## Drosophila melanogaster Gs1l – Probable pseudouridine-5'-phosphatase

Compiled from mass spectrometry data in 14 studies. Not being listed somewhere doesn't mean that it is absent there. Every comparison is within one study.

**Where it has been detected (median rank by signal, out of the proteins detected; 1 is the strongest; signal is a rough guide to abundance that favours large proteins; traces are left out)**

- head [no. 700 of 4600 (4 studies, 480 to 1000)]
- whole body [no. 800 of 3100 (3 studies, 510 to 980)]
- testis [no. 1300 of 5700 (1 study)]
- midgut [no. 970 of 2400 (1 study)]
- preblastoderm embryo extract [no. 1100 of 2500 (1 study)]
- S2R+ cells [no. 1500 of 4200 (1 study)]
- prepupa [no. 2100 of 6900 (1 study)]
- flight muscle [no. 1400 of 2200 (1 study)]

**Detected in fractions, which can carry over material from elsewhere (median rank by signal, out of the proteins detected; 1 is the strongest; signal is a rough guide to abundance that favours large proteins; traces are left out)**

- L2-4 cells, cytoplasm [no. 630 of 3300 (1 study)]
- L2-4 cells, membranes [no. 1000 of 3900 (1 study)]

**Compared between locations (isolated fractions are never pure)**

- jump muscle vs flight muscle, in Drosophila melanogaster: 1.9× lower (n=2)